Mus musculus F-box and WD-40 domain protein 22 (Fbxw22)

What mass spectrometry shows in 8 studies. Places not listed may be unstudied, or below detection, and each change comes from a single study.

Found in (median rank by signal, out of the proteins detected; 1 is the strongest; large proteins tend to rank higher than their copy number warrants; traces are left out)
full-grown oocytes: no. 150 of 4200 (1 study)
oocytes and preimplantation embryos: no. 290 of 2600 (1 study)
MII oocytes: no. 700 of 1800 (2 studies, 57 to 1300)
oocytes: no. 830 of 1800 (4 studies, 110 to 2500)
mini-oocytes: no. 2500 of 6000 (1 study)

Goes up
oocytes isolated from mouse ovaries | postnatal day 10 vs day 5 | 2.8× (n=6)
oocytes isolated from mouse ovaries | postnatal day 15 vs day 10 | 4.1× (n=6)

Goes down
oocyte-like cells (mini-oocytes) induced in culture from mouse embryonic stem cells vs fully grown oocytes collected from ovaries of mice | 4F mini-oocytes (day 21) vs in vivo fully grown oocytes | 48× (n=3)
oocyte-like cells (mini-oocytes) induced in culture from mouse embryonic stem cells vs fully grown oocytes collected from ovaries of mice | 8F mini-oocytes (day 21) vs in vivo fully grown oocytes | 31× (n=3)